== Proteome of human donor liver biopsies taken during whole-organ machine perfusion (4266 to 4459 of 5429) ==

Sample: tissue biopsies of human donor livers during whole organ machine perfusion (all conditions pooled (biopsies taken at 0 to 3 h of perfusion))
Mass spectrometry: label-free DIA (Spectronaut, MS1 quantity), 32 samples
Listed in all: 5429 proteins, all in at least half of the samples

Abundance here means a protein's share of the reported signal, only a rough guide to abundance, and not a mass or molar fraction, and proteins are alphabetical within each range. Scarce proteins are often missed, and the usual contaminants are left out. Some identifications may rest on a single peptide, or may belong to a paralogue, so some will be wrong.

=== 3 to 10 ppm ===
ABHD15 (Protein ABHD15) [Q6UXT9]
ABHD4 ((Lyso)-N-acylphosphatidylethanolamine lipase) [Q8TB40]
ADO (2-aminoethanethiol dioxygenase) [Q96SZ5]
AKAP1 (A-kinase anchor protein 1, mitochondrial) [Q92667]
ALG3 (Dol-P-Man:Man(5)GlcNAc(2)-PP-Dol alpha-1,3-mannosyltransferase) [Q92685]
ALG8 (Dolichyl pyrophosphate Glc1Man9GlcNAc2 alpha-1,3-glucosyltransferase) [Q9BVK2]
ANGPTL3 (Angiopoietin-related protein 3) [Q9Y5C1]
ANXA13 (Annexin A13) [P27216]
APOA4 (Apolipoprotein A-IV) [P06727]
APOBEC3F (DNA dC->dU-editing enzyme APOBEC-3F) [Q8IUX4]
ARMC8 (Armadillo repeat-containing protein 8) [Q8IUR7]
ATG9A (Autophagy-related protein 9A) [Q7Z3C6]
ATOX1 (Copper transport protein ATOX1) [O00244]
ATP2B2 (Plasma membrane calcium-transporting ATPase 2) [Q01814]
ATP7B (Copper-transporting ATPase 2) [P35670]
ATP9B (Probable phospholipid-transporting ATPase IIB) [O43861]
B3GAT3 (Galactosylgalactosylxylosylprotein 3-beta-glucuronosyltransferase 3) [O94766]
BLTP3B (Bridge-like lipid transfer protein family member 3B) [A0JNW5]
C1QTNF12 (Adipolin) [Q5T7M4]
CARD11 (Caspase recruitment domain-containing protein 11) [Q9BXL7]
CARNMT1 (Carnosine N-methyltransferase) [Q8N4J0]
CASP10 (Caspase-10) [Q92851]
CASTOR2/CASTOR1 (Cytosolic arginine sensor for mTORC1 subunit 2) [A6NHX0]
CCDC90B (Coiled-coil domain-containing protein 90B, mitochondrial) [Q9GZT6]
CCR1 (C-C chemokine receptor type 1) [P32246]
CD276 (CD276 antigen) [Q5ZPR3]
CD55 (Complement decay-accelerating factor) [P08174]
CDK2 (Cyclin-dependent kinase 2) [P24941]
CETN2 (Centrin-2) [P41208]
CFAP20 (Cilia- and flagella-associated protein 20) [Q9Y6A4]
CHMP5 (Charged multivesicular body protein 5) [Q9NZZ3]
CHP1 (Calcineurin B homologous protein 1) [Q99653]
CNOT7 (CCR4-NOT transcription complex subunit 7) [Q9UIV1]
COG5 (Conserved oligomeric Golgi complex subunit 5) [Q9UP83]
COX5B (Cytochrome c oxidase subunit 5B, mitochondrial) [P10606]
CPNE2 (Copine-2) [Q96FN4]
CRLF3 (Cytokine receptor-like factor 3) [Q8IUI8]
CYP2A7 (Cytochrome P450 2A7) [P20853]
CYRIA (CYFIP-related Rac1 interactor A) [Q9H0Q0]
DAGLB (Diacylglycerol lipase-beta) [Q8NCG7]
DDX10 (Probable ATP-dependent RNA helicase DDX10) [Q13206]
DIO1 (Type I iodothyronine deiodinase) [P49895]
DIPK2A (Divergent protein kinase domain 2A) [Q8NDZ4]
DNAJB9 (DnaJ homolog subfamily B member 9) [Q9UBS3]
DOCK2 (Dedicator of cytokinesis protein 2) [Q92608]
DPH5 (Diphthine methyl ester synthase) [Q9H2P9]
ENC1 (Ectoderm-neural cortex protein 1) [O14682]
ERCC4 (DNA repair endonuclease XPF) [Q92889]
EXOG (Nuclease EXOG, mitochondrial) [Q9Y2C4]
EXOSC3 (Exosome complex component RRP40) [Q9NQT5]
F13A1 (Coagulation factor XIII A chain) [P00488]
FAM20B (Glycosaminoglycan xylosylkinase) [O75063]
FAM234A (Protein FAM234A) [Q9H0X4]
FAM83H (Protein FAM83H) [Q6ZRV2]
FBN2 (Fibrillin-2) [P35556]
GALNS (N-acetylgalactosamine-6-sulfatase) [P34059]
GFM2 (Ribosome-releasing factor 2, mitochondrial) [Q969S9]
GIMAP5 (GTPase IMAP family member 5) [Q96F15]
GRK2 (Beta-adrenergic receptor kinase 1) [P25098]
GRWD1 (Glutamate-rich WD repeat-containing protein 1) [Q9BQ67]
HINT3 (Adenosine 5'-monophosphoramidase HINT3) [Q9NQE9]
HLA-E (HLA class I histocompatibility antigen, alpha chain E) [P13747]
HOOK3 (Protein Hook homolog 3) [Q86VS8]
HS2ST1 (Heparan sulfate 2-O-sulfotransferase 1) [Q7LGA3]
IKBIP (Inhibitor of nuclear factor kappa-B kinase-interacting protein) [Q70UQ0]
IL6ST (Interleukin-6 receptor subunit beta) [P40189]
IPO11 (Importin-11) [Q9UI26]
IRF3 (Interferon regulatory factor 3) [Q14653]
ITPRID2 (Protein ITPRID2) [P28290]
KDELR3 (ER lumen protein-retaining receptor 3) [O43731]
KIF21A (Kinesin-like protein KIF21A) [Q7Z4S6]
LAMB2 (Laminin subunit beta-2) [P55268]
LARGE1 (Xylosyl- and glucuronyltransferase LARGE1) [O95461]
LARP4 (La-related protein 4) [Q71RC2]
LIG3 (DNA ligase 3) [P49916]
LIMD1 (LIM domain-containing protein 1) [Q9UGP4]
LRRC8A (Volume-regulated anion channel subunit LRRC8A) [Q8IWT6]
MAGI1 (Membrane-associated guanylate kinase, WW and PDZ domain-containing protein 1) [Q96QZ7]
MCMBP (Mini-chromosome maintenance complex-binding protein) [Q9BTE3]
METTL1 (tRNA (guanine-N(7)-)-methyltransferase) [Q9UBP6]
MRPL53 (Large ribosomal subunit protein mL53) [Q96EL3]
MRPL55 (Large ribosomal subunit protein mL55) [Q7Z7F7]
MSH2 (DNA mismatch repair protein Msh2) [P43246]
MT1F (Metallothionein-1F) [P04733]
MYORG (Myogenesis-regulating glycosidase) [Q6NSJ0]
NADK (NAD kinase) [O95544]
NCKAP1L (Nck-associated protein 1-like) [P55160]
NCKIPSD (NCK-interacting protein with SH3 domain) [Q9NZQ3]
NDC1 (Nucleoporin NDC1) [Q9BTX1]
NES (Nestin) [P48681]
NEURL2 (Neuralized-like protein 2) [Q9BR09]
NHEJ1 (Non-homologous end-joining factor 1) [Q9H9Q4]
NOB1 (RNA-binding protein NOB1) [Q9ULX3]
NOP10 (H/ACA ribonucleoprotein complex subunit 3) [Q9NPE3]
NPC1 (NPC intracellular cholesterol transporter 1) [O15118]
NPRL2 (GATOR1 complex protein NPRL2) [Q8WTW4]
NR0B1 (Nuclear receptor subfamily 0 group B member 1) [P51843]
OAS3 (2'-5'-oligoadenylate synthase 3) [Q9Y6K5]
OGT (UDP-N-acetylglucosamine--peptide N-acetylglucosaminyltransferase 110 kDa subunit) [O15294]
OLFML3 (Olfactomedin-like protein 3) [Q9NRN5]
OXNAD1 (Oxidoreductase NAD-binding domain-containing protein 1) [Q96HP4]
OXR1 (Oxidation resistance protein 1) [Q8N573]
P2RX7 (P2X purinoceptor 7) [Q99572]
PALS1 (Protein PALS1) [Q8N3R9]
PARP10 (Protein mono-ADP-ribosyltransferase PARP10) [Q53GL7]
PCOLCE (Procollagen C-endopeptidase enhancer 1) [Q15113]
PDE3B (cGMP-inhibited 3',5'-cyclic phosphodiesterase 3B) [Q13370]
PELO (Protein pelota homolog) [Q9BRX2]
PFKFB3 (6-phosphofructo-2-kinase/fructose-2,6-bisphosphatase 3) [Q16875]
PIGK (GPI-anchor transamidase) [Q92643]
PIGO (GPI ethanolamine phosphate transferase 3, catalytic subunit) [Q8TEQ8]
PIGV (GPI alpha-1,6-mannosyltransferase 2) [Q9NUD9]
PIK3C2B (Phosphatidylinositol 4-phosphate 3-kinase C2 domain-containing subunit beta) [O00750]
PLAAT3 (Phospholipase A and acyltransferase 3) [P53816]
PLIN4 (Perilipin-4) [Q96Q06]
PLPP1 (Phospholipid phosphatase 1) [O14494]
PLPP6 (Polyisoprenoid diphosphate/phosphate phosphohydrolase PLPP6) [Q8IY26]
PLTP (Phospholipid transfer protein) [P55058]
PNKP (Bifunctional polynucleotide phosphatase/kinase) [Q96T60]
POLR1C (DNA-directed RNA polymerases I and III subunit RPAC1) [O15160]
PPFIA1 (Liprin-alpha-1) [Q13136]
PPFIBP1 (Liprin-beta-1) [Q86W92]
PRG4 (Proteoglycan 4) [Q92954]
PRORP (Mitochondrial ribonuclease P catalytic subunit) [O15091]
PTDSS2 (Phosphatidylserine synthase 2) [Q9BVG9]
PUM1 (Pumilio homolog 1) [Q14671]
PXN (Paxillin) [P49023]
PYCR2 (Pyrroline-5-carboxylate reductase 2) [Q96C36]
QSOX2 (Sulfhydryl oxidase 2) [Q6ZRP7]
RAB29 (Ras-related protein Rab-7L1) [O14966]
RABEP1 (Rab GTPase-binding effector protein 1) [Q15276]
RABEPK (Rab9 effector protein with kelch motifs) [Q7Z6M1]
RALBP1 (RalA-binding protein 1) [Q15311]
RALGAPB (Ral GTPase-activating protein subunit beta) [Q86X10]
RANBP6 (Ran-binding protein 6) [O60518]
RAP2B (Ras-related protein Rap-2b) [P61225]
RBBP5 (Retinoblastoma-binding protein 5) [Q15291]
RICTOR (Rapamycin-insensitive companion of mTOR) [Q6R327]
RILP (Rab-interacting lysosomal protein) [Q96NA2]
RING1 (E3 ubiquitin-protein ligase RING1) [Q06587]
RNASE6 (Ribonuclease K6) [Q93091]
RNF114 (E3 ubiquitin-protein ligase RNF114) [Q9Y508]
RNF149 (E3 ubiquitin-protein ligase RNF149) [Q8NC42]
RPS6KA1 (Ribosomal protein S6 kinase alpha-1) [Q15418]
SARAF (Store-operated calcium entry-associated regulatory factor) [Q96BY9]
SBF1 (Myotubularin-related protein 5) [O95248]
SIGLEC9 (Sialic acid-binding Ig-like lectin 9) [Q9Y336]
SLC25A28 (Mitoferrin-2) [Q96A46]
SLC35B3 (Adenosine 3'-phospho 5'-phosphosulfate transporter 2) [Q9H1N7]
SLC35E1 (Solute carrier family 35 member E1) [Q96K37]
SLC39A7 (Zinc transporter SLC39A7) [Q92504]
SLC40A1 (Ferroportin) [Q9NP59]
SLC6A17 (Sodium-dependent neutral amino acid transporter SLC6A17) [Q9H1V8]
SNX33 (Sorting nexin-33) [Q8WV41]
SPHK2 (Sphingosine kinase 2) [Q9NRA0]
SSH3 (Protein phosphatase Slingshot homolog 3) [Q8TE77]
ST7 (Suppressor of tumorigenicity 7 protein) [Q9NRC1]
STRN3 (Striatin-3) [Q13033]
TBC1D2B (TBC1 domain family member 2B) [Q9UPU7]
TBCEL (Tubulin-specific chaperone cofactor E-like protein) [Q5QJ74]
TERF2IP (Telomeric repeat-binding factor 2-interacting protein 1) [Q9NYB0]
THEM4 (Acyl-coenzyme A thioesterase THEM4) [Q5T1C6]
THOC5 (THO complex subunit 5) [Q13769]
TIMM9 (Mitochondrial import inner membrane translocase subunit Tim9) [Q9Y5J7]
TINAGL1 (Tubulointerstitial nephritis antigen-like) [Q9GZM7]
TLR2 (Toll-like receptor 2) [O60603]
TOP3A (DNA topoisomerase 3-alpha) [Q13472]
TPST1 (Protein-tyrosine sulfotransferase 1) [O60507]
TRIM14 (Tripartite motif-containing protein 14) [Q14142]
TRIM38 (E3 ubiquitin-protein ligase TRIM38) [O00635]
TRIR (Telomerase RNA component interacting RNase) [Q9BQ61]
TRMT2A (tRNA (uracil-5-)-methyltransferase homolog A) [Q8IZ69]
TRRAP (Transformation/transcription domain-associated protein) [Q9Y4A5]
TSPAN13 (Tetraspanin-13) [O95857]
TXNRD3 (Thioredoxin reductase 3) [Q86VQ6]
U2AF1 (Splicing factor U2AF 35 kDa subunit) [Q01081]
UACA (Uveal autoantigen with coiled-coil domains and ankyrin repeats) [Q9BZF9]
UBL5 (Ubiquitin-like protein 5) [Q9BZL1]
UNC93B1 (Protein unc-93 homolog B1) [Q9H1C4]
USP19 (Ubiquitin carboxyl-terminal hydrolase 19) [O94966]
USP3 (Ubiquitin carboxyl-terminal hydrolase 3) [Q9Y6I4]
VIPAS39 (Spermatogenesis-defective protein 39 homolog) [Q9H9C1]
VSIG4 (V-set and immunoglobulin domain-containing protein 4) [Q9Y279]
WDR36 (WD repeat-containing protein 36) [Q8NI36]
WDR5 (WD repeat-containing protein 5) [P61964]
WDR6 (tRNA (34-2'-O)-methyltransferase regulator WDR6) [Q9NNW5]
XPNPEP2 (Xaa-Pro aminopeptidase 2) [O43895]
XPO5 (Exportin-5) [Q9HAV4]
YIF1B (Protein YIF1B) [Q5BJH7]
YIPF1 (Protein YIPF1) [Q9Y548]
ZC3H14 (Zinc finger CCCH domain-containing protein 14) [Q6PJT7]
ZNF207 (BUB3-interacting and GLEBS motif-containing protein ZNF207) [O43670]
ZNF638 (Zinc finger protein 638) [Q14966]
ZNFX1 (NFX1-type zinc finger-containing protein 1) [Q9P2E3]